**Serum proteins in rats bearing Walker 256 tumours compared with healthy rats**

Walker 256 carcinosarcoma implanted in rats causes rapid, severe cancer cachexia accompanied by systemic inflammation. Serum from sedentary tumour-bearing rats is compared here with serum from sedentary healthy rats.

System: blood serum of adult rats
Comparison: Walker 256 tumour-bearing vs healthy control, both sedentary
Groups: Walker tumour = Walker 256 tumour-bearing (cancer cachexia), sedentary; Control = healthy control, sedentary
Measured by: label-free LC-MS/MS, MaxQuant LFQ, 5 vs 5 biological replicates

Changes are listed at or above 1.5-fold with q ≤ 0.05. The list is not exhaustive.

Of 115 proteins compared, 20 were higher and 21 lower in “Walker tumour” than in “Control”.

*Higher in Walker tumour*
Kng1l1 [P08932]: 9.3x, 5/5 agree; Map1 [P01048]: 7.6x, 5/5 agree; Hps5 [Q5M878]: 6.5x, 5/5 agree; Serpina3n [P09006]: 6.3x, 5/5 agree; Hp [P06866]: 6x, 5/5 agree; Serpina1 [P17475]: 4.6x, 5/5 agree; Cp [P13635]: 4.5x, 5/5 agree; Fn1 [P04937]: 4.2x, 5/5 agree; Itih4 [Q5EBC0]: 3.8x, 5/5 agree; Plg [Q01177]: 3.1x, 5/5 agree; Itih2 [D3ZFH5]: 3x, 5/5 agree; C9 [Q62930]: 2.7x, 5/5 agree; Apoc1 [P19939]: 2.4x, 5/5 agree; Crp [P48199]: 2.3x, 5/5 agree; Clu [P05371]: 2.3x, 5/5 agree; C5 [P08650]: 2.1x, 5/5 agree; Gc [P04276]: 1.8x, 5/5 agree; Cfh [F1M983]: 1.7x, 5/5 agree; Itih3 [Q63416]: 1.5x, 5/5 agree.

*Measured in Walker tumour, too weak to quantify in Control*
C4bpa [Q63514]: 5/5 replicates.

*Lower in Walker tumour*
Ppbp [Q99ME0]: 6.5x, 4/4 agree; Coagulation factor XIII A chain (F13a1) [G3V811]: 5.1x, 5/5 agree; Insulin-like growth factor 1 (Igf1) [P08025]: 3.9x, 5/5 agree; Apolipoprotein C-III (Apoc3) [P06759]: 3.3x, 5/5 agree; F13b [F6Q1N1]: 3.1x, 5/5 agree; Extracellular superoxide dismutase [Cu-Zn] (Sod3) [Q08420]: 3x, 5/5 agree; Ig lambda-2 chain C region (P20767): 2.9x, 5/5 agree; Insulin-like growth factor-binding protein 3 (Igfbp3) [P15473]: 2.7x, 5/5 agree; Apolipoprotein A-II (Apoa2) [P04638]: 2.5x, 5/5 agree; Mannose-binding protein C (Mbl2) [P08661]: 2.4x, 5/5 agree; LOC100365438 [F1M663]: 2.4x, 5/5 agree; Cfp [B0BNN4]: 2.3x, 5/5 agree; Retinol-binding protein 4 (Rbp4) [P04916]: 2.2x, 5/5 agree; Immunoglobulin kappa variable like 14 (Igkvl11) [F1LUS1]: 2x, 5/5 agree; Beta-2-glycoprotein 1 (Apoh) [P26644]: 1.8x, 5/5 agree; Vitronectin (Vtn) [Q3KR94]: 1.8x, 5/5 agree; Alpha-1-inhibitor 3 (A1i3) [P14046]: 1.7x, 5/5 agree; Serine protease inhibitor A3L (Serpina3l) [P05544]: 1.7x, 5/5 agree; Apolipoprotein C-II (Apoc2) [G3V8D4]: 1.6x, 5/5 agree; Alpha-2-HS-glycoprotein (Ahsg) [P24090]: 1.6x, 5/5 agree; Mannose-binding protein A (Mbl1) [P19999]: 1.5x, 5/5 agree.

The raised proteins form a classic hepatic acute-phase response: T-kininogens (the main rat acute-phase reactants), serum amyloid A, haptoglobin, alpha-1-antiproteinase, ceruloplasmin, inter-alpha-trypsin inhibitor chains and C-reactive protein. The lowered proteins include IGF-1 and IGFBP-3, which fit the anabolic suppression seen in cachexia, and negative acute-phase proteins such as retinol-binding protein 4 and apolipoprotein A-II.